# Atg4a (Cysteine protease), Drosophila melanogaster

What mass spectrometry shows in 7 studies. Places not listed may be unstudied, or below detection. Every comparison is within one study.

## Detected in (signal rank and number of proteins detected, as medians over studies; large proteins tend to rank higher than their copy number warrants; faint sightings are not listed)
- S2R+ cells [rank 1900 of 4200 (1 study)]
- prepupa [rank 2600 of 6900 (1 study)]
- larva [rank 2600 of 5000 (1 study)]
- head [rank 4000 of 6200 (2 studies, 3400 to 4700)]

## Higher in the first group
- dissected guts of adult male Drosophila melanogaster; P. entomophila infection (16 h) vs uninfected: 2.4-fold (n=5)
- indirect flight muscles of adult Drosophila melanogaster; salm knockdown vs wild type: 1.4-fold (n=2)

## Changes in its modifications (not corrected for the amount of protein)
- K133 SUMOylation (diGly remnant on lysine) (M9PBM3): ovaries of adult Drosophila melanogaster, Ni-affinity purified and K-GG enriched; 6xHis-SUMO-TR pull-down vs wild-type control pull-down: quantified only in His-SUMO (n=3)